## Oryza sativa U2AF65A Splicing factor U2af large subunit A

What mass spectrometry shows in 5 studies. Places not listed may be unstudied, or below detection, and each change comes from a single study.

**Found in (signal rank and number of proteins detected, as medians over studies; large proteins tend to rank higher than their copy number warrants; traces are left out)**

- leaf  rank 1500 of 5200 (4 studies, 660 to 3100)
- seed  rank 2200 of 6000 (1 study)
- leaf (Oryza sativa with Magnaporthe oryzae)  rank 1500 of 2300 (1 study)
- shoot (Oryza sativa with Rhizoctonia solani)  rank 2300 of 4300 (1 study)
- shoot  rank 2400 of 4300 (1 study)